Homo sapiens CMPK1 (UMP-CMP kinase) (entries 1 to 290 of 1163)

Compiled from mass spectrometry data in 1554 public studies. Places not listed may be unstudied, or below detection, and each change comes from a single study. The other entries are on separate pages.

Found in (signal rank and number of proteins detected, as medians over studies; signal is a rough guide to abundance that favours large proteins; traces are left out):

- skin organoid epidermis — rank 88 of 7100 (1 study)
- NCI-H660 cells — rank 110 of 9500 (1 study)
- CaOV3 cells — rank 100 of 5000 (1 study)
- KURAMOCHI cells — rank 130 of 5100 (1 study)
- jejunal enterocytes — rank 160 of 6200 (1 study)
- OVSAHO cells — rank 140 of 5000 (1 study)
- intestinal organoid monolayers (Homo sapiens with microbial community) — rank 170 of 6300 (1 study)
- H441 cells — rank 180 of 7700 (2 studies, 140 to 220)
- jejunal mucosa — rank 180 of 6400 (1 study)
- ES-2 cells — rank 170 of 4800 (1 study)
- VL-17A cells — rank 200 of 6100 (1 study)
- pancreatic ductal adenocarcinoma xenograft (Homo sapiens with Mus musculus) — rank 140 of 2800 (1 study)
- cultured adipocytes — rank 210 of 6000 (1 study)
- hepatic progenitor cells — rank 190 of 3400 (1 study)
- cardiac endothelial cells — rank 310 of 8400 (1 study)
- blood outgrowth endothelial cells — rank 310 of 8300 (1 study)
- transplanted colon organoids — rank 240 of 4700 (1 study)
- gingival crevicular fluid (Homo sapiens with microbial community) — rank 170 of 2500 (1 study)
- organotypic epidermis — rank 290 of 6700 (1 study)
- placental villi (Homo sapiens with Zika virus) — rank 200 of 3200 (1 study)
- liver endothelial cells — rank 330 of 8400 (1 study)
- germinal vesicle oocytes — rank 290 of 6000 (1 study)
- stem cell-derived islets — rank 260 of 4700 (1 study)
- kidney endothelial cells — rank 360 of 8500 (1 study)
- lung endothelial cells — rank 360 of 8500 (1 study)
- 2-cell embryo — rank 300 of 6100 (1 study)
- placental villi — rank 220 of 3200 (1 study)
- ocular surface — rank 160 of 1600 (1 study)
- tear fluid — rank 180 of 2100 (8 studies, middle half 150 to 250)
- tear fluid and conjunctival cells — rank 130 of 1100 (1 study)
- KM12SM cells — rank 340 of 6700 (1 study)
- HMy2.C1R cells — rank 370 of 7700 (1 study)
- colon goblet cells — rank 340 of 6800 (1 study)
- HEL cells — rank 320 of 5500 (1 study)
- CFPAC-1 cells — rank 200 of 2200 (2 studies, 130 to 270)
- brain endothelial cells — rank 400 of 8500 (1 study)
- hepatocyte-like cells — rank 250 of 3300 (1 study)
- articular chondrocytes — rank 280 of 4000 (2 studies, 140 to 420)
- choroid plexus organoids — rank 360 of 6300 (1 study)
- HEK293 Flp-In cells — rank 420 of 8400 (1 study)
- intestinal epithelial cell monolayers — rank 340 of 5500 (1 study)
- MEG-01 cells — rank 420 of 7300 (2 studies, 140 to 700)
- Huh-7 Lunet cells — rank 260 of 2700 (1 study)
- SK-BR-3 cells — rank 370 of 5600 (3 studies, 180 to 2200)
- EGI-1 cells — rank 380 of 5800 (1 study)
- SET-2 cells — rank 390 of 5900 (1 study)
- metastatic tumor — rank 230 of 2100 (1 study)
- blastocyst — rank 380 of 5800 (1 study)
- KM12C cells — rank 420 of 6800 (1 study)
- endothelial colony forming cells — rank 470 of 8300 (1 study)
- MDA-MB-415 cells — rank 330 of 4000 (1 study)
- myoblasts (Homo sapiens with Zika virus) — rank 300 of 3300 (1 study)
- OVCAR-8 cells — rank 410 of 6000 (3 studies, 360 to 690)
- IGROV1 cells — rank 390 of 5200 (1 study)
- ileum — rank 320 of 3500 (1 study)
- colorectal cancer organoids — rank 430 of 6200 (3 studies, 280 to 1800)
- BJ fibroblasts — rank 270 of 2500 (1 study)
- colorectal tumor — rank 350 of 4000 (5 studies, 240 to 890)
- colorectal adenoma — rank 400 of 5200 (2 studies, 320 to 480)
- medulloblastoma tumor — rank 510 of 8300 (1 study)
- Flp-In 293 cells — rank 500 of 7700 (1 study)
- NIH:OVCAR-3 cells — rank 400 of 4900 (1 study)
- liver metastasis — rank 480 of 7000 (1 study)
- Huh7 cells (Homo sapiens with Poliovirus) — rank 240 of 1800 (1 study)
- lymphoma cell lines — rank 560 of 9100 (1 study)
- DU145 cells — rank 460 of 6200 (2 studies, 380 to 540)
- HCA2 fibroblasts — rank 260 of 2000 (1 study)
- ABC-1 cells — rank 340 of 3300 (1 study)
- prostate cancer organoids — rank 490 of 7100 (1 study)
- exocrine pancreas — rank 450 of 5800 (2 studies, 370 to 530)
- HMC3 cells — rank 530 of 8100 (2 studies, 340 to 720)
- hepatocytes — rank 350 of 3500 (7 studies, 180 to 920)
- upper respiratory tract swabs (Homo sapiens with Severe acute respiratory syndrome coronavirus 2) — rank 210 of 1200 (1 study)
- SaOS-2 cells — rank 510 of 7000 (1 study)
- colon mucosa — rank 370 of 3700 (4 studies, 260 to 420)
- jejunal enteroids — rank 500 of 6700 (1 study)
- A375R cells — rank 460 of 5600 (1 study)
- bone marrow mesenchymal stromal cells — rank 430 of 4800 (2 studies, 420 to 440)
- OV81.2 cells — rank 530 of 7200 (1 study)
- primary hepatocytes — rank 440 of 4900 (3 studies, 270 to 450)
- OSU-CLL cells — rank 180 of 840 (1 study)
- SW1463 cells — rank 590 of 8600 (1 study)
- MD55A3 cells — rank 560 of 7700 (1 study)
- reticulocytes — rank 220 of 1200 (1 study)
- K562 cells — rank 490 of 5900 (24 studies, middle half 350 to 720)
- synovial fibroblasts — rank 300 of 2200 (3 studies, 240 to 380)
- KM12 cells — rank 480 of 5500 (2 studies, 470 to 480)
- HepAD38 cells — rank 430 of 4400 (1 study)
- esophagus — rank 440 of 4600 (4 studies, 290 to 780)
- iPSC-derived endothelial cells — rank 540 of 6700 (1 study)
- telencephalic organoids — rank 510 of 5900 (1 study)
- aortic smooth muscle cells — rank 480 of 5300 (1 study)
- bronchial epithelial cells (Homo sapiens with Severe acute respiratory syndrome-related coronavirus) — rank 490 of 5400 (1 study)
- LP-1 cells — rank 610 of 8100 (1 study)
- bronchial epithelial cells (Homo sapiens with Severe acute respiratory syndrome coronavirus 2) — rank 500 of 5400 (1 study)
- head and neck squamous cell carcinoma tumor — rank 650 of 9200 (1 study)
- gingival fibroblasts (Homo sapiens with Human alphaherpesvirus 1) — rank 490 of 5200 (1 study)
- JHOC-5 cells — rank 560 of 6900 (2 studies, 160 to 970)
- cardiac fibroblasts — rank 380 of 3200 (2 studies, 170 to 600)
- duodenum — rank 260 of 1500 (1 study)
- cholangiocytes — rank 590 of 7500 (1 study)
- SCC61 cells — rank 400 of 3300 (1 study)
- NUGC cells — rank 330 of 2200 (1 study)
- dermal fibroblasts — rank 510 of 5300 (10 studies, middle half 270 to 700)
- MV4-11 cells — rank 550 of 6300 (6 studies, 260 to 590)
- HCT-15 cells — rank 530 of 5900 (2 studies, 140 to 930)
- SNU-387 cells — rank 560 of 6300 (2 studies, 360 to 760)
- honeycomb cyst airway — rank 420 of 3500 (1 study)
- cancer-associated fibroblasts — rank 580 of 6700 (2 studies, 460 to 710)
- DAOY cells — rank 550 of 5900 (2 studies, 260 to 840)
- Huh7 cells (Homo sapiens with Zika virus) — rank 300 of 1800 (1 study)
- pancreatic islets — rank 490 of 4700 (3 studies, 460 to 1700)
- patient-derived tumoroids — rank 580 of 6600 (1 study)
- SK-OV-3 cells — rank 420 of 3400 (6 studies, 150 to 820)
- iPSC-derived dopaminergic neurons — rank 670 of 8800 (1 study)
- temporal cortex — rank 500 of 4800 (2 studies)
- HMEC-1 cells — rank 420 of 3300 (1 study)
- AsPC-1 cells — rank 460 of 4000 (3 studies, 440 to 1200)
- bronchoalveolar lavage fluid — rank 310 of 1800 (5 studies, 230 to 430)
- liver — rank 490 of 4700 (21 studies, middle half 440 to 650)
- Calu-3 cells (Homo sapiens with Severe acute respiratory syndrome coronavirus 2) — rank 630 of 7400 (4 studies, 140 to 1600)
- BT-474 cells — rank 570 of 5800 (4 studies, 450 to 1800)
- luminal progenitor cells — rank 570 of 5800 (1 study)
- medulloblastoma — rank 650 of 7700 (2 studies, 490 to 800)
- HepaRG cells — rank 350 of 2200 (3 studies, 210 to 440)
- pancreatic tumor — rank 530 of 5100 (4 studies, 410 to 1100)
- EBC-1 cells — rank 530 of 5000 (2 studies, 500 to 560)
- A2780 cells — rank 590 of 6100 (4 studies, 390 to 910)
- platelets — rank 420 of 3100 (7 studies, 340 to 1800)
- UT-7 cells — rank 580 of 5900 (1 study)
- BeWo b30 cells — rank 480 of 4000 (1 study)
- coronary artery smooth muscle cells — rank 450 of 3600 (2 studies, 450 to 460)
- RPMI-8226 cells — rank 530 of 4900 (3 studies, 510 to 1400)
- HPAF-II cells — rank 400 of 2700 (3 studies, 170 to 1200)
- HEL92.1.7 cells — rank 590 of 5800 (1 study)
- JSQ-3 cells — rank 440 of 3300 (1 study)
- nasal epithelium ALI culture — rank 510 of 4300 (1 study)
- NCH82 cells — rank 400 of 2600 (1 study)
- enteroids — rank 620 of 6300 (1 study)
- UMRC-2 cells — rank 380 of 2400 (1 study)
- brown adipocytes — rank 430 of 3100 (1 study)
- mesenchymal stem cells — rank 620 of 6300 (3 studies, 480 to 780)
- amygdala — rank 330 of 1700 (1 study)
- RC-K8 cells — rank 700 of 7800 (1 study)
- NLF cells — rank 470 of 3600 (1 study)
- Huh1 cells — rank 610 of 5900 (2 studies, 340 to 880)
- ovarian tumor — rank 680 of 7300 (3 studies, 580 to 1400)
- microglia — rank 680 of 7200 (1 study)
- terminal ileum — rank 310 of 1500 (1 study)
- H1299 cells — rank 680 of 7300 (3 studies, 310 to 1100)
- GAMG cells — rank 670 of 7000 (2 studies, 570 to 770)
- hTERT RPE-1 cells — rank 680 of 7100 (3 studies, 360 to 800)
- SK-MEL-147 cells — rank 720 of 8000 (1 study)
- sensorimotor cortex — rank 460 of 3200 (1 study)
- HCC1937 cells — rank 510 of 4100 (1 study)
- nasal epithelium ALI culture (Homo sapiens with Severe acute respiratory syndrome coronavirus 2) — rank 530 of 4300 (1 study)
- blood platelets — rank 410 of 2600 (4 studies, 340 to 630)
- Huh7 cells (Homo sapiens with SARS coronavirus) — rank 650 of 6500 (1 study)
- glioma stem cells — rank 680 of 7000 (3 studies, 400 to 990)
- low-grade serous ovarian carcinoma cell lines — rank 600 of 5500 (1 study)
- SeAx cells — rank 480 of 3500 (1 study)
- dorsolateral prefrontal cortex — rank 430 of 2800 (1 study)
- pancreatic β-like cell spheroids — rank 400 of 2400 (1 study)
- QBI-293 cells — rank 680 of 7000 (1 study)
- kidney tubulointerstitium — rank 670 of 6800 (1 study)
- double-positive cells — rank 620 of 5800 (1 study)
- NBL-S cells — rank 510 of 3900 (1 study)
- OPM-2 cells — rank 740 of 8100 (1 study)
- THP-1 cells (Homo sapiens with Mycobacterium marinum) — rank 450 of 3100 (1 study)
- pancreatic tumor epithelium — rank 460 of 3200 (1 study)
- myoblasts — rank 430 of 2700 (2 studies, 320 to 530)
- SK-MEL-239 cells — rank 570 of 4700 (1 study)
- hepatocyte spheroids — rank 470 of 3200 (3 studies, 210 to 600)
- HUVEC-CS cells — rank 640 of 5900 (1 study)
- limbal epithelial stem cells — rank 540 of 4100 (1 study)
- stratum corneum — rank 500 of 3500 (1 study)
- Hs68 cells — rank 280 of 1200 (1 study)
- HFF-1 cells (Homo sapiens with Monkeypox virus) — rank 460 of 3000 (1 study)
- oral squamous cell carcinoma — rank 570 of 4600 (1 study)
- H226 cells — rank 480 of 3100 (1 study)
- LS1034 cells — rank 750 of 7900 (1 study)
- MDA-MB-436 cells — rank 340 of 1600 (1 study)
- carotid atherosclerotic plaque — rank 470 of 3000 (2 studies, 300 to 630)
- A375 cells — rank 640 of 5600 (16 studies, middle half 460 to 940)
- dentate gyrus — rank 600 of 4900 (1 study)
- skin fibroblasts — rank 540 of 3900 (8 studies, middle half 450 to 770)
- T-ALL cells — rank 750 of 7500 (1 study)
- adipocytes — rank 540 of 3700 (2 studies, 460 to 610)
- mobilized peripheral blood CD34+ cells — rank 800 of 8300 (1 study)
- neurons — rank 670 of 5800 (1 study)
- PSN1 cells — rank 830 of 8900 (1 study)
- pancreatic cancer cell lines — rank 520 of 3500 (1 study)
- CD4+ T cells — rank 770 of 7700 (3 studies, 660 to 3200)
- BJ-5ta cells — rank 710 of 6400 (1 study)
- premotor cortex — rank 540 of 3700 (1 study)
- BT40 cells — rank 600 of 4600 (1 study)
- tumor-associated macrophages — rank 610 of 4700 (2 studies, 540 to 680)
- air-liquid interface bronchial epithelial cultures (Homo sapiens with Rhinovirus C) — rank 390 of 1900 (1 study)
- prostate — rank 450 of 2500 (5 studies, 370 to 1100)
- ileal surface epithelium — rank 290 of 1100 (1 study)
- anterior lens capsule — rank 660 of 5500 (1 study)
- OE19 cells — rank 510 of 3200 (1 study)
- cartilage chondrocytes — rank 500 of 3100 (1 study)
- fibroblasts (Homo sapiens with Murine respirovirus) — rank 770 of 7300 (1 study)
- THP-1 cells (Homo sapiens with Semliki Forest virus) — rank 640 of 4900 (1 study)
- leukemic stem/progenitor cells — rank 800 of 7800 (1 study)
- neural progenitor cells — rank 690 of 5700 (5 studies, 330 to 1700)
- VCaP cells — rank 720 of 6300 (2 studies, 610 to 830)
- SD-1 cells — rank 690 of 5700 (1 study)
- ascending colon — rank 440 of 2300 (1 study)
- colon organoids — rank 530 of 3300 (3 studies, 460 to 550)
- middle temporal gyrus — rank 520 of 3200 (1 study)
- coronary artery — rank 270 of 880 (1 study)
- 3D intestinal model (Homo sapiens with Entamoeba histolytica) — rank 320 of 1200 (1 study)
- U-87 MG cells — rank 800 of 7400 (3 studies, 720 to 800)
- dermal microvascular endothelial cells — rank 760 of 6700 (2 studies, 510 to 1000)
- MM.1S cells — rank 700 of 5600 (8 studies, middle half 520 to 930)
- 1321N1 cells — rank 970 of 11000 (1 study)
- diffuse intrinsic pontine glioma cells — rank 480 of 2600 (1 study)
- colon cancer cells — rank 730 of 6100 (1 study)
- CD8+ CAR-T cells — rank 750 of 6400 (1 study)
- PC-3 cells — rank 720 of 5800 (10 studies, middle half 450 to 820)
- HD-MB03 cells — rank 620 of 4300 (2 studies, 610 to 630)
- SKOV3-IP1 cells — rank 750 of 6300 (1 study)
- tumor interstitial fluid — rank 350 of 1400 (2 studies, 340 to 360)
- memory T cells — rank 700 of 5500 (1 study)
- HFFF-TERT fibroblasts — rank 790 of 6900 (2 studies, 780 to 800)
- HFF-1 cells — rank 650 of 4700 (4 studies, 430 to 1100)
- astrocytes — rank 600 of 4000 (3 studies, 450 to 1900)
- nasal secretions — rank 360 of 1400 (1 study)
- MDA-MB-468 cells — rank 720 of 5600 (5 studies, 600 to 2000)
- THP-1 macrophages — rank 610 of 4000 (10 studies, middle half 350 to 680)
- dermal lymphatic endothelial cells — rank 660 of 4600 (1 study)
- iPSC-derived macrophages — rank 650 of 4500 (4 studies, 420 to 990)
- colon — rank 640 of 4300 (9 studies, middle half 460 to 1100)
- Panc-1 cells — rank 730 of 5600 (8 studies, middle half 640 to 1000)
- A431 cells — rank 760 of 6200 (4 studies, 360 to 1200)
- QH cells — rank 580 of 3500 (1 study)
- coronary artery endothelial cells — rank 610 of 3900 (4 studies, 220 to 920)
- urothelial tumor cells — rank 600 of 3700 (1 study)
- cervix — rank 210 of 460 (1 study)
- vertebra — rank 750 of 5700 (1 study)
- iPSC-derived midbrain dopaminergic neurons — rank 820 of 6800 (2 studies, 780 to 850)
- substantia nigra — rank 560 of 3200 (4 studies, 360 to 820)
- Huh7 cells (Homo sapiens with MERS coronavirus) — rank 820 of 6900 (1 study)
- SQ20B cells — rank 570 of 3200 (1 study)
- pancreatic stellate cells — rank 510 of 2600 (2 studies, 350 to 680)
- BEAS-2B cells — rank 720 of 5100 (2 studies, 350 to 1100)
- MelJuSo cells — rank 710 of 5000 (2 studies, 380 to 1000)
- LNCaP cells — rank 710 of 5000 (8 studies, middle half 460 to 1200)
- mature monocyte-derived dendritic cells — rank 620 of 3800 (1 study)
- iPSC-derived microglia — rank 690 of 4800 (4 studies, 580 to 2600)
- SUM159PT cells — rank 750 of 5600 (6 studies, 520 to 2400)
- outer annulus fibrosus — rank 390 of 1500 (1 study)
- bronchial epithelial cells — rank 620 of 3700 (3 studies, 580 to 630)
- HFFF-TERT fibroblasts (Homo sapiens with Vaccinia virus) — rank 840 of 6900 (2 studies, 780 to 900)
- mature monocyte-derived dendritic cells (Homo sapiens with human herpesvirus 1) — rank 620 of 3800 (1 study)
- Ewing sarcoma cells — rank 870 of 7300 (1 study)
- bone marrow stromal cells — rank 540 of 2800 (2 studies, 370 to 710)
- HUVEC — rank 800 of 6000 (7 studies, 430 to 1000)
- blood — rank 480 of 2200 (2 studies, 390 to 560)
- pancreas — rank 610 of 3600 (6 studies, 140 to 1300)
- iPSC-derived astrocytes (Homo sapiens with JC polyomavirus) — rank 890 of 7600 (1 study)
- red blood cells — rank 290 of 800 (4 studies, 190 to 340)
- infrarenal aorta — rank 500 of 2300 (1 study)
- Huh7 cells — rank 850 of 6900 (13 studies, middle half 440 to 1300)
- esophageal epithelium — rank 520 of 2500 (1 study)
- HCC827 cells — rank 690 of 4500 (2 studies, 420 to 970)
- left ventricle — rank 730 of 5000 (5 studies, 530 to 800)
- NCI-H929 cells — rank 960 of 8500 (1 study)
- podocytes — rank 540 of 2700 (2 studies, 330 to 740)
- 786-O cells — rank 420 of 1600 (3 studies, 120 to 510)
- monocyte-derived mature dendritic cells — rank 650 of 3900 (1 study)
- pancreatic cancer cells — rank 830 of 6300 (3 studies, 250 to 840)
- KGN cells — rank 670 of 4100 (3 studies, 670 to 790)
- HPAC cells — rank 510 of 2400 (3 studies, 510 to 810)
- MIA PaCa-2 cells — rank 750 of 5100 (13 studies, middle half 640 to 1200)
- HepG2 cells — rank 800 of 5800 (21 studies, middle half 540 to 1200)
- dental pulp stem cells — rank 690 of 4400 (1 study)
- SCaBER cells — rank 780 of 5400 (1 study)
- Hs 766T cells — rank 520 of 2400 (2 studies, 500 to 540)
- NCI-H292 cells — rank 820 of 6000 (1 study)
- HL-60 cells — rank 650 of 3800 (5 studies, 470 to 1300)
- CD8+ T cell clones — rank 570 of 2800 (1 study)
- ACH-3P cells — rank 540 of 2600 (1 study)
- breast milk — rank 230 of 460 (1 study)
- distal colon — rank 420 of 1600 (1 study)
- carotid artery — rank 500 of 2200 (1 study)
- PANC-1 and stellate cell co-culture — rank 500 of 2200 (1 study)
- Jurkat cells — rank 800 of 5600 (19 studies, middle half 600 to 1000)